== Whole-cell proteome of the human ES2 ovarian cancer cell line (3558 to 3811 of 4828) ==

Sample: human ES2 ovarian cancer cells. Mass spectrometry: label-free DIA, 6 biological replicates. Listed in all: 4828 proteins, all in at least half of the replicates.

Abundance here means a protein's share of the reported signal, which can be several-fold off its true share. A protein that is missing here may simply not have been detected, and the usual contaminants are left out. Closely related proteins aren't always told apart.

- Serine/threonine-protein kinase PRP4 homolog (PRP4K) — 22 ppm
- Nucleolar protein 9 (NOP9) — 22 ppm
- Rab5 GDP/GTP exchange factor (RABGEF1) — 22 ppm
- LIM domain only protein 7 (LMO7) — 22 ppm
- Transforming acidic coiled-coil-containing protein 1 (TACC1) — 22 ppm
- Stromal cell-derived factor 2-like protein 1 (SDF2L1) — 22 ppm
- Atypical kinase COQ8A, mitochondrial (COQ8A) — 22 ppm
- Na(+)/H(+) exchange regulatory cofactor NHE-RF2 (NHERF2) — 22 ppm
- SEC14-like protein 2 (SEC14L2) — 21 ppm
- Sphingolipid delta(4)-desaturase DES1 (DEGS1) — 21 ppm, detected in 4 of 6
- Peptidyl-prolyl cis-trans isomerase E (PPIE) — 21 ppm
- Ras-related protein Rab-22A (RAB22A) — 21 ppm, detected in 5 of 6
- RCC1-like G exchanging factor-like protein (RCC1L) — 21 ppm
- FAD-dependent oxidoreductase domain-containing protein 1 (FOXRED1) — 21 ppm
- Serine/threonine-protein phosphatase 4 regulatory subunit 2 (PPP4R2) — 21 ppm
- Disabled homolog 2 (DAB2) — 21 ppm
- Histone deacetylase 7 (HDAC7) — 21 ppm, detected in 5 of 6
- Oxysterol-binding protein-related protein 8 (OSBPL8) — 21 ppm
- Delta-aminolevulinic acid dehydratase (ALAD) — 21 ppm
- Sulfhydryl oxidase 2 (QSOX2) — 21 ppm
- WASH complex subunit 1 (WASHC1/WASH6P) — 21 ppm
- Mitotic-spindle organizing protein 2A (MZT2A) — 21 ppm
- BLOC-2 complex member HPS6 (HPS6) — 21 ppm
- Dual specificity mitogen-activated protein kinase kinase 3 (MAP2K3) — 21 ppm
- Fatty acyl-CoA reductase 1 (FAR1) — 21 ppm
- Protein O-glucosyltransferase 1 (POGLUT1) — 21 ppm
- Intraflagellar transport protein 74 homolog (IFT74) — 21 ppm
- Threonylcarbamoyl-AMP synthase (YRDC) — 21 ppm
- F-box only protein 22 (FBXO22) — 21 ppm, detected in 5 of 6
- F-box/LRR-repeat protein 12 (FBXL12) — 21 ppm, detected in 5 of 6
- 55 kDa erythrocyte membrane protein (MPP1) — 21 ppm
- Large ribosomal subunit protein mL63 (MRPL57) — 21 ppm
- REST corepressor 3 (RCOR3/RCOR1) — 21 ppm
- Sec1 family domain-containing protein 1 (SCFD1) — 21 ppm
- Centrosomal protein 43 (CEP43) — 21 ppm
- Probable RNA-binding protein EIF1AD (EIF1AD) — 21 ppm
- N-alpha-acetyltransferase 35, NatC auxiliary subunit (NAA35) — 21 ppm
- RING finger protein 214 (RNF214) — 21 ppm
- RNA polymerase II elongation factor ELL (ELL) — 21 ppm
- Exocyst complex component 2 (EXOC2) — 21 ppm, detected in 5 of 6
- Pyruvate kinase PKLR (PKLR) — 21 ppm
- Syntaxin-8 (STX8) — 21 ppm
- Brefeldin A-inhibited guanine nucleotide-exchange protein 2 (ARFGEF2) — 21 ppm
- WAS protein family homolog 6 (WASH6P) — 21 ppm
- Pre-mRNA-splicing regulator WTAP (WTAP) — 21 ppm
- Lambda-crystallin homolog (CRYL1) — 21 ppm, detected in 5 of 6
- Structural maintenance of chromosomes protein 6 (SMC6) — 21 ppm
- Ubiquitin carboxyl-terminal hydrolase MINDY-3 (MINDY3) — 21 ppm
- Transient receptor potential cation channel subfamily V member 2 (TRPV2) — 21 ppm
- Arf-GAP with SH3 domain, ANK repeat and PH domain-containing protein 1 (ASAP1) — 21 ppm
- Ankyrin repeat and MYND domain-containing protein 2 (ANKMY2) — 21 ppm
- 3-hydroxyisobutyryl-CoA hydrolase, mitochondrial (HIBCH) — 21 ppm
- Regulator of nonsense transcripts 2 (UPF2) — 21 ppm
- Sterol O-acyltransferase 1 (SOAT1) — 21 ppm
- Beta-glucuronidase (GUSB) — 21 ppm, detected in 5 of 6
- Phosphatidylinositol 4-kinase alpha (PI4KA) — 21 ppm
- Derlin-2 (DERL2) — 21 ppm, detected in 5 of 6
- mRNA export factor GLE1 (GLE1) — 21 ppm, detected in 5 of 6
- Lys-63-specific deubiquitinase BRCC36 (BRCC3) — 21 ppm
- Sin3 histone deacetylase corepressor complex component SDS3 (SUDS3) — 21 ppm, detected in 5 of 6
- Ubiquitin carboxyl-terminal hydrolase 16 (USP16) — 21 ppm
- REST corepressor 1 (RCOR1) — 21 ppm
- [F-actin]-monooxygenase MICAL3 (MICAL3) — 21 ppm
- Menin (MEN1) — 21 ppm
- Integrator complex subunit 11 (INTS11) — 21 ppm, detected in 5 of 6
- Sphingosine-1-phosphate lyase 1 (SGPL1) — 21 ppm
- Metal transporter CNNM4 (CNNM4) — 21 ppm, detected in 4 of 6
- 6-phosphofructo-2-kinase/fructose-2,6-bisphosphatase 3 (PFKFB3) — 21 ppm
- Transmembrane emp24 domain-containing protein 5 (TMED5) — 21 ppm
- Neurofibromin (NF1) — 21 ppm
- Chromodomain Y-like protein (CDYL) — 20 ppm
- Ankyrin-1 (ANK1) — 20 ppm, detected in 3 of 6
- DDB1- and CUL4-associated factor 1 (DCAF1) — 20 ppm
- Multiple inositol polyphosphate phosphatase 1 (MINPP1) — 20 ppm
- Vacuolar protein sorting-associated protein 52 homolog (VPS52) — 20 ppm
- Ankyrin-3 (ANK3) — 20 ppm
- GDH/6PGL endoplasmic bifunctional protein (H6PD) — 20 ppm
- Alpha-globin transcription factor CP2 (TFCP2) — 20 ppm
- Mismatch repair endonuclease PMS2 (PMS2) — 20 ppm
- GPI-anchor transamidase component PIGT (PIGT) — 20 ppm
- TOX high mobility group box family member 4 (TOX4) — 20 ppm
- Zinc finger matrin-type protein 2 (ZMAT2) — 20 ppm
- Beta-1,4-glucuronyltransferase 1 (B4GAT1) — 20 ppm
- Microsomal glutathione S-transferase 2 (MGST2) — 20 ppm
- Probable arginine--tRNA ligase, mitochondrial (RARS2) — 20 ppm
- Thyrotropin-releasing hormone-degrading ectoenzyme (TRHDE) — 20 ppm
- Phosphatidylinositol-3,5-bisphosphate 3-phosphatase MTMR6 (MTMR6) — 20 ppm
- Vang-like protein 1 (VANGL1) — 20 ppm, detected in 4 of 6
- FAST kinase domain-containing protein 5, mitochondrial (FASTKD5) — 20 ppm, detected in 5 of 6
- Glutamine synthetase (GLUL) — 20 ppm
- E3 ubiquitin-protein ligase TRIM38 (TRIM38) — 20 ppm, detected in 5 of 6
- Vacuolar fusion protein CCZ1 homolog B (CCZ1B/CCZ1) — 20 ppm
- CD99 antigen (CD99) — 20 ppm
- Nonsense-mediated mRNA decay factor SMG9 (SMG9) — 20 ppm
- Palmitoyltransferase ZDHHC13 (ZDHHC13) — 20 ppm
- Telomerase Cajal body protein 1 (WRAP53) — 20 ppm
- Phospholipid phosphatase 2 (PLPP2) — 20 ppm
- Actin-histidine N-methyltransferase (SETD3) — 20 ppm
- GATOR2 complex protein MIOS (MIOS) — 20 ppm
- Telomere length regulation protein TEL2 homolog (TELO2) — 20 ppm
- Acyl-CoA-binding domain-containing protein 5 (ACBD5) — 20 ppm
- Ribosomal protein eL22-like (RPL22L1) — 20 ppm, detected in 4 of 6
- Serine/threonine-protein kinase A-Raf (ARAF) — 20 ppm
- Lipid scramblase CLPTM1L (CLPTM1L) — 20 ppm
- Formin-binding protein 4 (FNBP4) — 20 ppm
- Arginyl-tRNA--protein transferase 1 (ATE1) — 20 ppm
- Ran-binding protein 6 (RANBP6) — 20 ppm
- Syntaxin-16 (STX16) — 20 ppm, detected in 5 of 6
- Ubiquitin carboxyl-terminal hydrolase 36 (USP36) — 20 ppm
- Putative hydrolase DDAH2 (DDAH2) — 20 ppm
- Vacuolar protein sorting-associated protein 53 homolog (VPS53) — 20 ppm
- CKLF-like MARVEL transmembrane domain-containing protein 6 (CMTM6) — 20 ppm
- Intron Large complex component GCFC2 (GCFC2) — 20 ppm, detected in 5 of 6
- Galectin-8 (LGALS8) — 20 ppm
- Biogenesis of lysosome-related organelles complex 1 subunit 1 (BLOC1S1) — 20 ppm
- Protein timeless homolog (TIMELESS) — 20 ppm
- Tubulin alpha-8 chain (TUBA8) — 20 ppm
- Serine/threonine-protein phosphatase 2A 56 kDa regulatory subunit alpha isoform (PPP2R5A) — 20 ppm, detected in 4 of 6
- Mediator of RNA polymerase II transcription subunit 1 (MED1) — 20 ppm
- Dynein axonemal assembly factor 10 (DNAAF10) — 20 ppm
- Polypyrimidine tract-binding protein 3 (PTBP3) — 20 ppm
- PSME3-interacting protein (PSME3IP1) — 20 ppm
- Protein odr-4 homolog (ODR4) — 20 ppm
- NAD kinase 2, mitochondrial (NADK2) — 20 ppm
- F-box only protein 4 (FBXO4) — 20 ppm
- Autophagy protein 5 (ATG5) — 19 ppm
- C1GALT1-specific chaperone 1 (C1GALT1C1) — 19 ppm
- HLA class I histocompatibility antigen, C alpha chain (HLA-C) — 19 ppm
- Serine/threonine-protein kinase 4 (STK4/STK3) — 19 ppm
- Nucleotide exchange factor SIL1 (SIL1) — 19 ppm, detected in 4 of 6
- Homer protein homolog 3 (HOMER3) — 19 ppm
- MYND-type zinc finger-containing chromatin reader ZMYND8 (ZMYND8) — 19 ppm
- ATP-dependent RNA helicase DDX51 (DDX51) — 19 ppm
- Sedoheptulokinase (SHPK) — 19 ppm
- V-type proton ATPase subunit D (ATP6V1D) — 19 ppm
- Mpv17-like protein 2 (MPV17L2) — 19 ppm
- Serine/threonine-protein kinase VRK2 (VRK2) — 19 ppm
- Large ribosomal subunit protein uL14m (MRPL14) — 19 ppm
- Cullin-4A (CUL4A) — 19 ppm
- Glutamyl-tRNA(Gln) amidotransferase subunit A, mitochondrial (QRSL1) — 19 ppm
- Zinc finger protein 280C (ZNF280C) — 19 ppm
- Mitochondrial import inner membrane translocase subunit Tim21 (TIMM21) — 19 ppm
- E3 ubiquitin-protein ligase CBL-B (CBLB) — 19 ppm, detected in 4 of 6
- SUN domain-containing protein 1 (SUN1) — 19 ppm
- Nucleolar pre-ribosomal-associated protein 1 (URB1) — 19 ppm
- Transcription factor MafF (MAFF) — 19 ppm
- Protein phosphatase 1B (PPM1B) — 19 ppm, detected in 4 of 6
- Protein MAK16 homolog (MAK16) — 19 ppm
- ADP-ribosylation factor-binding protein GGA1 (GGA1) — 19 ppm, detected in 4 of 6
- Nonsense-mediated mRNA decay factor SMG8 (SMG8) — 19 ppm
- G-protein coupled receptor 39 (GPR39) — 19 ppm
- Required for meiotic nuclear division protein 1 homolog (RMND1) — 19 ppm
- CREB-regulated transcription coactivator 2 (CRTC2) — 19 ppm
- Nuclear receptor 2C2-associated protein (NR2C2AP) — 19 ppm
- Proline-rich protein 11 (PRR11) — 19 ppm
- Sterile alpha motif domain-containing protein 9 (SAMD9) — 19 ppm
- Sodium-coupled neutral amino acid symporter 1 (SLC38A1) — 19 ppm
- Mediator of RNA polymerase II transcription subunit 14 (MED14) — 19 ppm, detected in 5 of 6
- 5'-nucleotidase domain-containing protein 3 (NT5DC3) — 19 ppm
- Aurora kinase B (AURKB) — 19 ppm
- Aurora kinase A (AURKA) — 19 ppm, detected in 4 of 6
- DNA primase small subunit (PRIM1) — 19 ppm
- GRIP and coiled-coil domain-containing protein 1 (GCC1) — 19 ppm
- Disks large-associated protein 4 (DLGAP4) — 19 ppm, detected in 4 of 6
- Transcription factor 12 (TCF12) — 19 ppm
- Ribosomal RNA-processing protein 7 homolog A (RRP7A) — 19 ppm
- UPF0598 protein C8orf82 (C8orf82) — 19 ppm
- CTTNBP2 N-terminal-like protein (CTTNBP2NL) — 19 ppm
- Protein PRRC1 (PRRC1) — 19 ppm
- E3 ubiquitin-protein ligase RING1 (RING1) — 19 ppm
- Lysosomal alpha-glucosidase (GAA) — 19 ppm
- N-alpha-acetyltransferase 30 (NAA30) — 19 ppm
- Phosphatidylinositide phosphatase SAC2 (INPP5F) — 19 ppm, detected in 5 of 6
- Thioredoxin-related transmembrane protein 2 (TMX2) — 18 ppm
- Vesicle-associated membrane protein 3 (VAMP3) — 18 ppm
- GRIP1-associated protein 1 (GRIPAP1) — 18 ppm
- Serine/threonine-protein kinase MARK2 (MARK2) — 18 ppm
- E3 ubiquitin-protein ligase ARIH2 (ARIH2) — 18 ppm
- Probable ATP-dependent RNA helicase DDX10 (DDX10) — 18 ppm
- mRNA-capping enzyme (RNGTT) — 18 ppm
- Formin-binding protein 1 (FNBP1) — 18 ppm, detected in 5 of 6
- Trimethylguanosine synthase (TGS1) — 18 ppm
- Nicotinamide/nicotinic acid mononucleotide adenylyltransferase 1 (NMNAT1) — 18 ppm, detected in 5 of 6
- Striatin (STRN) — 18 ppm
- Germinal-center associated nuclear protein (MCM3AP) — 18 ppm
- Zinc finger protein 428 (ZNF428) — 18 ppm
- Ubiquilin-2 (UBQLN2) — 18 ppm
- STAM-binding protein (STAMBP) — 18 ppm
- G patch domain-containing protein 4 (GPATCH4) — 18 ppm
- Integrin alpha-V (ITGAV) — 18 ppm
- Adenylyltransferase and sulfurtransferase MOCS3 (MOCS3) — 18 ppm
- CBP80/20-dependent translation initiation factor (CTIF) — 18 ppm
- Regulator of nonsense transcripts 3B (UPF3B) — 18 ppm
- BRISC and BRCA1-A complex member 1 (BABAM1) — 18 ppm
- Beta-adrenergic receptor kinase 1 (GRK2) — 18 ppm
- Cytospin-A (SPECC1L) — 18 ppm
- DNA mismatch repair protein Msh3 (MSH3) — 18 ppm
- Filamin-binding LIM protein 1 (FBLIM1) — 18 ppm
- Glutaminyl-peptide cyclotransferase-like protein (QPCTL) — 18 ppm
- Protein SCAF11 (SCAF11) — 18 ppm
- Volume-regulated anion channel subunit LRRC8C (LRRC8C) — 18 ppm
- Origin recognition complex subunit 3 (ORC3) — 18 ppm
- tRNA endonuclease ANKZF1 (ANKZF1) — 18 ppm
- Triple functional domain protein (TRIO) — 18 ppm
- Ubiquitin thioesterase otulin (OTULIN) — 18 ppm, detected in 5 of 6
- Vacuolar protein-sorting-associated protein 36 (VPS36) — 18 ppm
- CD81 antigen (CD81) — 18 ppm
- Tight junction-associated protein 1 (TJAP1) — 18 ppm
- Argininosuccinate lyase (ASL) — 18 ppm, detected in 5 of 6
- Toll-interacting protein (TOLLIP) — 18 ppm
- Lipid droplet-regulating VLDL assembly factor AUP1 (AUP1) — 18 ppm
- Transcription initiation factor TFIID subunit 9 (TAF9) — 18 ppm
- Endothelin-converting enzyme 1 (ECE1) — 18 ppm, detected in 5 of 6
- Phosphatidylinositol 4-phosphate 5-kinase type-1 alpha (PIP5K1A) — 18 ppm
- Ubiquitin-conjugating enzyme E2 variant 3 (UEVLD) — 18 ppm
- Putative divalent cation/proton antiporter TMEM165 (TMEM165) — 18 ppm
- Sec1 family domain-containing protein 2 (SCFD2) — 18 ppm
- ADP-ribosylation factor 5 (ARF5) — 18 ppm
- Secernin-2 (SCRN2) — 18 ppm
- Mitochondrial Rho GTPase 1 (RHOT1) — 18 ppm
- Protein Spindly (SPDL1) — 18 ppm
- Suppressor of SWI4 1 homolog (PPAN) — 18 ppm
- HAUS augmin-like complex subunit 5 (HAUS5) — 18 ppm
- 2-hydroxyacyl-CoA lyase 1 (HACL1) — 18 ppm, detected in 5 of 6
- Double-stranded RNA-specific editase 1 (ADARB1) — 18 ppm
- WD repeat domain phosphoinositide-interacting protein 3 (WDR45B) — 18 ppm
- Dipeptidyl peptidase 1 (CTSC) — 18 ppm
- Large ribosomal subunit protein bL33m (MRPL33) — 18 ppm
- Renin receptor (ATP6AP2) — 18 ppm
- Glutathione S-transferase theta-2 (GSTT2/GSTT2B) — 18 ppm, detected in 4 of 6
- Cytochrome P450 20A1 (CYP20A1) — 18 ppm
- Conserved oligomeric Golgi complex subunit 4 (COG4) — 18 ppm
- Serine palmitoyltransferase 1 (SPTLC1) — 18 ppm
- DNA/RNA-binding protein KIN17 (KIN) — 18 ppm
- Gelsolin (GSN) — 18 ppm
- Inhibitor of nuclear factor kappa-B kinase subunit alpha (CHUK) — 17 ppm
- ADP-ribosylation factor-like protein 2-binding protein (ARL2BP) — 17 ppm
- Receptor-interacting serine/threonine-protein kinase 1 (RIPK1) — 17 ppm
- EEF1A lysine methyltransferase 2 (EEF1AKMT2) — 17 ppm
- GDP-mannose 4,6 dehydratase (GMDS) — 17 ppm
- Glutamine amidotransferase-like class 1 domain-containing protein 1 (GATD1) — 17 ppm
- Pleckstrin homology domain-containing family O member 2 (PLEKHO2) — 17 ppm
- Protein Smaug homolog 1 (SAMD4A) — 17 ppm
- Pericentriolar material 1 protein (PCM1) — 17 ppm
- NF-kappa-B essential modulator (IKBKG) — 17 ppm
- NBAS subunit of NRZ tethering complex (NBAS) — 17 ppm
- Ephrin type-B receptor 2 (EPHB2) — 17 ppm
- Pseudouridylate synthase RPUSD2 (RPUSD2) — 17 ppm
- DNA polymerase epsilon catalytic subunit A (POLE) — 17 ppm, detected in 5 of 6
- SLIT-ROBO Rho GTPase-activating protein 1 (SRGAP1) — 17 ppm, detected in 5 of 6
- Pseudouridylate synthase PUS7L (PUS7L) — 17 ppm
- Shootin-1 (SHTN1) — 17 ppm, detected in 5 of 6
- Ribosomal protein S6 kinase alpha-4 (RPS6KA4) — 17 ppm
- Inositol hexakisphosphate and diphosphoinositol-pentakisphosphate kinase 2 (PPIP5K2) — 17 ppm